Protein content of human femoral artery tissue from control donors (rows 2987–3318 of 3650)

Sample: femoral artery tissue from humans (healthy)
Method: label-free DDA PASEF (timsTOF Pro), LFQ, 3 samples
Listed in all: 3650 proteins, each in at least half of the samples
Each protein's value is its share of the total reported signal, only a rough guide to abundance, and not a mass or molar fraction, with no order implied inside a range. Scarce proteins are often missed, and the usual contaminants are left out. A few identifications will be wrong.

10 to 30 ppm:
AASDHPPT (L-aminoadipate-semialdehyde dehydrogenase-phosphopantetheinyl transferase)
ABRAXAS2 (BRISC complex subunit Abraxas 2)
ACSL4 (Long-chain-fatty-acid--CoA ligase 4)
ADA (Adenosine deaminase)
ADISSP (Adipose-secreted signaling protein)
AGO3 (Protein argonaute-3)
ALG2 (Alpha-1,3/1,6-mannosyltransferase ALG2)
ANGPTL1 (Angiopoietin-related protein 1)
APLP2 (Amyloid beta precursor like protein 2)
ARAP1 (Arf-GAP with Rho-GAP domain, ANK repeat and PH domain-containing protein 1)
ARHGEF7 (Rho guanine nucleotide exchange factor 7)
ARMC1 (Armadillo repeat-containing protein 1)
ARMCX2 (Armadillo repeat-containing X-linked protein 2)
ASAP2 (Arf-GAP with SH3 domain, ANK repeat and PH domain-containing protein 2)
ATE1 (Arginyl-tRNA--protein transferase 1)
BCKDHA (2-oxoisovalerate dehydrogenase subunit alpha, mitochondrial)
BPGM (Bisphosphoglycerate mutase)
BRI3BP (BRI3-binding protein)
CAD (Multifunctional protein CAD)
CBX5 (Chromobox protein homolog 5)
CCAR1 (Cell division cycle and apoptosis regulator protein 1)
CCL18 (C-C motif chemokine 18)
CCZ1/CCZ1B (Vacuolar fusion protein CCZ1 homolog)
CD248 (Endosialin)
CERT1 (Ceramide transfer protein)
CFHR3 (Complement factor H-related protein 3)
CFP (Properdin)
CHKB (Choline/ethanolamine kinase)
CIAPIN1 (Anamorsin)
CNTN1 (Contactin-1)
CPNE2 (Copine-2)
CPSF7 (Cleavage and polyadenylation specificity factor subunit 7)
CRYZL1 (Quinone oxidoreductase-like protein 1)
CSF1R (Macrophage colony-stimulating factor 1 receptor)
CTBS (Di-N-acetylchitobiase)
DCAF8 (DDB1- and CUL4-associated factor 8)
DDRGK1 (DDRGK domain-containing protein 1)
DDX46 (Probable ATP-dependent RNA helicase DDX46)
DENND2B (DENN domain-containing protein 2B)
DENND4C (DENN domain-containing protein 4C)
DGUOK (Deoxyguanosine kinase, mitochondrial)
DNAJA3 (DnaJ homolog subfamily A member 3, mitochondrial)
DNASE1L1 (Deoxyribonuclease-1-like 1)
DOCK10 (Dedicator of cytokinesis protein 10)
DOCK11 (Dedicator of cytokinesis protein 11)
DTYMK (Thymidylate kinase)
ECE1 (Endothelin-converting enzyme 1)
ECM2 (Extracellular matrix protein 2)
EEFSEC (Selenocysteine-specific elongation factor)
ELMOD2 (ELMO domain-containing protein 2)
EMC1 (ER membrane protein complex subunit 1)
EPM2AIP1 (EPM2A-interacting protein 1)
EPN2 (Epsin-2)
ERAP2 (Endoplasmic reticulum aminopeptidase 2)
EVA1B (Protein eva-1 homolog B)
FAM98C (Protein FAM98C)
FCHO2 (F-BAR domain only protein 2)
FDXR (NADPH:adrenodoxin oxidoreductase, mitochondrial)
FOXK1 (Forkhead box protein K1)
GBF1 (Golgi-specific brefeldin A-resistance guanine nucleotide exchange factor 1)
GGH (Gamma-glutamyl hydrolase)
GGPS1 (Geranylgeranyl pyrophosphate synthase)
GID8 (Glucose-induced degradation protein 8 homolog)
GIMAP1 (GTPase IMAP family member 1)
GOLGB1 (Golgin subfamily B member 1)
HBS1L (HBS1-like protein)
HDGFL2 (Hepatoma-derived growth factor-related protein 2)
HDHD3 (Haloacid dehalogenase-like hydrolase domain-containing protein 3)
HIF1AN (Hypoxia-inducible factor 1-alpha inhibitor)
IGHV4-28 (Immunoglobulin heavy variable 4-28)
ILKAP (Integrin-linked kinase-associated serine/threonine phosphatase 2C)
INPP4A (Inositol polyphosphate-4-phosphatase type I A)
ITGA2 (Integrin alpha-2)
KRT7 (Keratin, type II cytoskeletal 7)
KYAT3 (Kynurenine--oxoglutarate transaminase 3)
LCLAT1 (Lysocardiolipin acyltransferase 1)
LGALS9 (Galectin-9)
LOXL1 (Lysyl oxidase homolog 1)
LRRC57 (Leucine-rich repeat-containing protein 57)
MACROD2 (ADP-ribose glycohydrolase MACROD2)
MAN2B1 (Lysosomal alpha-mannosidase)
MAPRE3 (Microtubule-associated protein RP/EB family member 3)
METRNL (Meteorin-like protein)
MMAB (Corrinoid adenosyltransferase MMAB)
MOB2 (MOB kinase activator 2)
MTA2 (Metastasis-associated protein MTA2)
MXRA5 (Matrix-remodeling-associated protein 5)
NASP (Nuclear autoantigenic sperm protein)
NHERF2 (Na(+)/H(+) exchange regulatory cofactor NHE-RF2)
NMD3 (60S ribosomal export protein NMD3)
NMI (N-myc-interactor)
NR2C2AP (Nuclear receptor 2C2-associated protein)
NSUN2 (RNA cytosine C(5)-methyltransferase NSUN2)
NTN4 (Netrin-4)
NUP205 (Nuclear pore complex protein Nup205)
OGA (Protein O-GlcNAcase)
OSBPL10 (Oxysterol-binding protein-related protein 10)
P4HA2 (Prolyl 4-hydroxylase subunit alpha-2)
PAXX (Protein PAXX)
PCBD2 (Pterin-4-alpha-carbinolamine dehydratase 2)
PCK2 (Phosphoenolpyruvate carboxykinase [GTP], mitochondrial)
PDE12 (2',5'-phosphodiesterase 12)
PDK2 ([Pyruvate dehydrogenase (acetyl-transferring)] kinase isozyme 2, mitochondrial)
PDP1 ([Pyruvate dehydrogenase [acetyl-transferring]]-phosphatase 1, mitochondrial)
PGGT1B (Geranylgeranyl transferase type-1 subunit beta)
PHF5A (PHD finger-like domain-containing protein 5A)
PHLDB2 (Pleckstrin homology-like domain family B member 2)
PMPCB (Mitochondrial-processing peptidase subunit beta)
PPID (Peptidyl-prolyl cis-trans isomerase D)
PPIH (Peptidyl-prolyl cis-trans isomerase H)
PPP1R2/PPP1R2B (Protein phosphatase inhibitor 2)
PRKCB (Protein kinase C beta type)
PTER (N-acetyltaurine hydrolase)
PTPN12 (Tyrosine-protein phosphatase non-receptor type 12)
QTRT1 (Queuine tRNA-ribosyltransferase catalytic subunit 1)
RASL12 (Ras-like protein family member 12)
RILPL1 (RILP-like protein 1)
RNF114 (E3 ubiquitin-protein ligase RNF114)
RNF14 (E3 ubiquitin-protein ligase RNF14)
ROR1 (Inactive tyrosine-protein kinase transmembrane receptor ROR1)
RPRD1B (Regulation of nuclear pre-mRNA domain-containing protein 1B)
SCRN3 (Secernin-3)
SDF4 (45 kDa calcium-binding protein)
SEC24A (Protein transport protein Sec24A)
SEC63 (Translocation protein SEC63 homolog)
SEH1L (Nucleoporin SEH1)
SGTB (Small glutamine-rich tetratricopeptide repeat-containing protein beta)
SHC1 (SHC-transforming protein 1)
SHPK (Sedoheptulokinase)
SIGMAR1 (Sigma non-opioid intracellular receptor 1)
SLC12A4 (Solute carrier family 12 member 4)
SLC9A9 (Sodium/hydrogen exchanger 9)
SMAD2 (Mothers against decapentaplegic homolog 2)
SNX4 (Sorting nexin-4)
SPRYD4 (SPRY domain-containing protein 4)
SRA1 (Steroid receptor RNA activator 1)
SRRM1 (Serine/arginine repetitive matrix protein 1)
TAB1 (TGF-beta-activated kinase 1 and MAP3K7-binding protein 1)
TAP1 (Antigen peptide transporter 1)
TBC1D17 (TBC1 domain family member 17)
TBK1 (Serine/threonine-protein kinase TBK1)
TBXAS1 (Thromboxane-A synthase)
TGOLN2 (Trans-Golgi network integral membrane protein 2)
TMED4 (Transmembrane emp24 domain-containing protein 4)
TMEM106B (Transmembrane protein 106B)
TNFAIP2 (Tumor necrosis factor alpha-induced protein 2)
TNFAIP8 (Tumor necrosis factor alpha-induced protein 8)
TNPO3 (Transportin-3)
TOMM40 (Mitochondrial import receptor subunit TOM40 homolog)
TPD52L1 (Tumor protein D53)
TRIM21 (E3 ubiquitin-protein ligase TRIM21)
TTC7B (Tetratricopeptide repeat protein 7B)
TUBGCP2 (Gamma-tubulin complex component 2)
TXLNA (Alpha-taxilin)
UBFD1 (Ubiquitin domain-containing protein UBFD1)
UBLCP1 (Ubiquitin-like domain-containing CTD phosphatase 1)
UFSP2 (Ufm1-specific protease 2)
UMPS (Uridine 5'-monophosphate synthase)
UNC119B (Protein unc-119 homolog B)
USP39 (Ubiquitin carboxyl-terminal hydrolase 39)
VAMP5 (Vesicle-associated membrane protein 5)
VKORC1L1 (Vitamin K epoxide reductase complex subunit 1-like protein 1)
VTI1B (Vesicle transport through interaction with t-SNAREs homolog 1B)
WDR45B (WD repeat domain phosphoinositide-interacting protein 3)
WDR77 (Methylosome protein WDR77)
WIPF1 (WAS/WASL-interacting protein family member 1)
ZC3HAV1L (Zinc finger CCCH-type antiviral protein 1-like)

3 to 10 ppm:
AAMP (Angio-associated migratory cell protein)
ABHD16A (Phosphatidylserine lipase ABHD16A)
ADAMTSL4 (ADAMTS-like protein 4)
ANKRD13A (Ankyrin repeat domain-containing protein 13A)
ANKRD44 (Serine/threonine-protein phosphatase 6 regulatory ankyrin repeat subunit B)
APBB1IP (Amyloid beta A4 precursor protein-binding family B member 1-interacting protein)
ARAF/RAF1 (Serine/threonine-protein kinase A-Raf)
ARFGAP1 (ADP-ribosylation factor GTPase-activating protein 1)
ARHGAP35 (Rho GTPase-activating protein 35)
ARHGEF10L (Rho guanine nucleotide exchange factor 10-like protein)
ARHGEF12 (Rho guanine nucleotide exchange factor 12)
ARHGEF6 (Rho guanine nucleotide exchange factor 6)
ARMC10 (Armadillo repeat-containing protein 10)
ARMCX3 (Armadillo repeat-containing X-linked protein 3)
ATL2 (Atlastin-2)
ATP2B1 (Plasma membrane calcium-transporting ATPase 1)
BCAS2 (Pre-mRNA-splicing factor SPF27)
BIN3 (Bridging integrator 3)
BLOC1S1 (Biogenesis of lysosome-related organelles complex 1 subunit 1)
BPNT2 (Golgi-resident adenosine 3',5'-bisphosphate 3'-phosphatase)
C1QTNF7 (Complement C1q tumor necrosis factor-related protein 7)
C2CD5 (C2 domain-containing protein 5)
C8orf82 (UPF0598 protein C8orf82)
CAPN5 (Calpain-5)
CARD19 (Caspase recruitment domain-containing protein 19)
CCDC25 (Coiled-coil domain-containing protein 25)
CCDC93 (Coiled-coil domain-containing protein 93)
CCNY (Cyclin-Y)
CD2AP (CD2-associated protein)
CHCHD6 (MICOS complex subunit MIC25)
CHERP (Calcium homeostasis endoplasmic reticulum protein)
CIAO1 (Probable cytosolic iron-sulfur protein assembly protein CIAO1)
CLYBL (Citramalyl-CoA lyase, mitochondrial)
CNPY3 (Protein canopy homolog 3)
CNTN4 (Contactin-4)
CPE (Carboxypeptidase E)
CRTC3 (CREB-regulated transcription coactivator 3)
CSTF2/CSTF2T (Cleavage stimulation factor subunit 2)
CTNNBL1 (Beta-catenin-like protein 1)
CYP27A1 (Sterol 26-hydroxylase, mitochondrial)
CYP4X1 (Cytochrome P450 4X1)
DDI2 (Protein DDI1 homolog 2)
DDX42 (ATP-dependent RNA helicase DDX42)
DUSP22 (Dual specificity protein phosphatase 22)
DUSP23 (Dual specificity protein phosphatase 23)
EMC3 (ER membrane protein complex subunit 3)
EMC7 (Endoplasmic reticulum membrane protein complex subunit 7)
FBXO3 (F-box only protein 3)
FIBIN (Fin bud initiation factor homolog)
FNDC1 (Fibronectin type III domain-containing protein 1)
FUNDC2 (FUN14 domain-containing protein 2)
GAR1 (H/ACA ribonucleoprotein complex subunit 1)
GASK1B (Golgi-associated kinase 1B)
GPHN (Gephyrin)
GPX8 (Probable glutathione peroxidase 8)
GRIPAP1 (GRIP1-associated protein 1)
GSK3B (Glycogen synthase kinase-3 beta)
GUCY1A1 (Guanylate cyclase soluble subunit alpha-1)
HCK (Tyrosine-protein kinase HCK)
HLA-DMB (HLA class II histocompatibility antigen, DM beta chain)
HYCC1 (Hyccin)
IFT27 (Intraflagellar transport protein 27 homolog)
KIF13A (Kinesin-like protein KIF13A)
KIF13B (Kinesin-like protein KIF13B)
LCMT1 (Leucine carboxyl methyltransferase 1)
LIPE (Hormone-sensitive lipase)
LRRC32 (Transforming growth factor beta activator LRRC32)
LSM3 (U6 snRNA-associated Sm-like protein LSm3)
LSM6 (U6 snRNA-associated Sm-like protein LSm6)
LYN (Tyrosine-protein kinase Lyn)
MAN2A1 (Alpha-mannosidase 2)
MARK2 (Serine/threonine-protein kinase MARK2)
MICAL2 ([F-actin]-monooxygenase MICAL2)
MINDY3 (Ubiquitin carboxyl-terminal hydrolase MINDY-3)
MPP7 (MAGUK p55 subfamily member 7)
MSI2 (RNA-binding protein Musashi homolog 2)
MTFR1L (Mitochondrial fission regulator 1-like)
MTREX (Exosome RNA helicase MTR4)
MVD (Diphosphomevalonate decarboxylase)
MYD88 (Myeloid differentiation primary response protein MyD88)
MYO6 (Unconventional myosin-VI)
NDUFA4L2 (NADH dehydrogenase [ubiquinone] 1 alpha subcomplex subunit 4-like 2)
NF1 (Neurofibromin)
NFU1 (NFU1 iron-sulfur cluster scaffold homolog, mitochondrial)
NUB1 (NEDD8 ultimate buster 1)
NUMBL (Numb-like protein)
NUP107 (Nuclear pore complex protein Nup107)
NUP35 (Nucleoporin NUP35)
NUP43 (Nucleoporin Nup43)
NUP54 (Nucleoporin p54)
NUP62 (Nuclear pore glycoprotein p62)
OAS2 (2'-5'-oligoadenylate synthase 2)
OSGEP (tRNA N6-adenosine threonylcarbamoyltransferase)
P2RX1 (P2X purinoceptor 1)
P3H1 (Prolyl 3-hydroxylase 1)
PARP4 (Protein mono-ADP-ribosyltransferase PARP4)
PBLD (Phenazine biosynthesis-like domain-containing protein)
PC (Pyruvate carboxylase, mitochondrial)
PCNP (PEST proteolytic signal-containing nuclear protein)
PDE1B (Dual specificity calcium/calmodulin-dependent 3',5'-cyclic nucleotide phosphodiesterase 1B)
PIGK (GPI-anchor transamidase)
PIK3CA (Phosphatidylinositol 4,5-bisphosphate 3-kinase catalytic subunit alpha isoform)
PIP5K1C (Phosphatidylinositol 4-phosphate 5-kinase type-1 gamma)
PKN2 (Serine/threonine-protein kinase N2)
PLCD3 (1-phosphatidylinositol 4,5-bisphosphate phosphodiesterase delta-3)
PLCG2 (1-phosphatidylinositol 4,5-bisphosphate phosphodiesterase gamma-2)
PLEKHA2 (Pleckstrin homology domain-containing family A member 2)
PNPLA6 (Patatin-like phospholipase domain-containing protein 6)
POLR2C (DNA-directed RNA polymerase II subunit RPB3)
PPIE (Peptidyl-prolyl cis-trans isomerase E)
PPOX (Protoporphyrinogen oxidase)
PPP6R3 (Serine/threonine-protein phosphatase 6 regulatory subunit 3)
PRPF31 (U4/U6 small nuclear ribonucleoprotein Prp31)
PRPF38A (Pre-mRNA-splicing factor 38A)
PRPF40A (Pre-mRNA-processing factor 40 homolog A)
PRPSAP1 (Phosphoribosyl pyrophosphate synthase-associated protein 1)
PRUNE1 (Exopolyphosphatase PRUNE1)
PTRH2 (Peptidyl-tRNA hydrolase 2, mitochondrial)
RAB9A (Ras-related protein Rab-9A)
RAD50 (DNA repair protein RAD50)
RAE1 (mRNA export factor RAE1)
RANBP2 (E3 SUMO-protein ligase RanBP2)
RAPH1 (Ras-associated and pleckstrin homology domains-containing protein 1)
RASGRP2 (RAS guanyl-releasing protein 2)
RBM4/RBM4B (RNA-binding protein 4)
RCC2 (Protein RCC2)
RDH14 (Retinol dehydrogenase 14)
RIPOR1 (Rho family-interacting cell polarization regulator 1)
RMDN3 (Regulator of microtubule dynamics protein 3)
RPTOR (Regulatory-associated protein of mTOR)
SERPINB8 (Serpin B8)
SETD3 (Actin-histidine N-methyltransferase)
SF3A2 (Splicing factor 3A subunit 2)
SIAE (Sialate O-acetylesterase)
SLC25A20 (Mitochondrial carnitine/acylcarnitine carrier protein)
SNRPA1 (U2 small nuclear ribonucleoprotein A')
SNX33 (Sorting nexin-33)
SPECC1L (Cytospin-A)
STK39 (STE20/SPS1-related proline-alanine-rich protein kinase)
STX8 (Syntaxin-8)
STXBP2 (Syntaxin-binding protein 2)
TACO1 (Translational activator of cytochrome c oxidase 1)
TAP2 (Antigen peptide transporter 2)
TATDN1 (Deoxyribonuclease TATDN1)
TBC1D5 (TBC1 domain family member 5)
TBCEL (Tubulin-specific chaperone cofactor E-like protein)
THBD (Thrombomodulin)
TMEM214 (Transmembrane protein 214)
TOP2B (DNA topoisomerase 2-beta)
TRIM3 (Tripartite motif-containing protein 3)
TTC38 (Tetratricopeptide repeat protein 38)
UBAC1 (Ubiquitin-associated domain-containing protein 1)
UBE2G1 (Ubiquitin-conjugating enzyme E2 G1)
UBE3A (Ubiquitin-protein ligase E3A)
UBL4A (Ubiquitin-like protein 4A)
UBR1 (E3 ubiquitin-protein ligase UBR1)
VAMP7 (Vesicle-associated membrane protein 7)
WDR91 (WD repeat-containing protein 91)
WNK1 (Serine/threonine-protein kinase WNK1)
XPOT (Exportin-T)
YIF1A (Protein YIF1A)
YTHDF1/YTHDF3 (YTH domain-containing family protein 1)
YTHDF2 (YTH domain-containing family protein 2)
ZC3H15 (Zinc finger CCCH domain-containing protein 15)
ZW10 (Centromere/kinetochore protein zw10 homolog)